Canis lupus ARL8B, ADP ribosylation factor like GTPase 8B

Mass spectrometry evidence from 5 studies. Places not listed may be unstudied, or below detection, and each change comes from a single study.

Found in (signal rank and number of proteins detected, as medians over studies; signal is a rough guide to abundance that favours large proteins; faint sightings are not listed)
  endothelial colony-forming cells	rank 430 of 7200 (1 study)
  mammary tumor	rank 850 of 2000 (1 study)

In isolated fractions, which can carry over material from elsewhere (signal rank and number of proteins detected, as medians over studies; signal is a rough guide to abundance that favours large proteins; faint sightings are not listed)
  dog uterine stromal cells, extracellular vesicles	rank 140 of 2200 (1 study)
  jejunum, mucus	rank 880 of 3500 (1 study)
  proximal colon, mucus	rank 860 of 3200 (1 study)

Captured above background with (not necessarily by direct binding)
  claudin 10b pull-down vs GFP alone, in anti-GFP pull-downs from MDCK-C7 cells expressing tagged human claudins or GFP: 3.7× (n=4)
  claudin 12 pull-down vs GFP alone, in anti-GFP pull-downs from MDCK-C7 cells expressing tagged human claudins or GFP: 4.4× (n=4)
  claudin 5 pull-down vs GFP alone, in anti-GFP pull-downs from MDCK-C7 cells expressing tagged human claudins or GFP: 2.3× (n=4)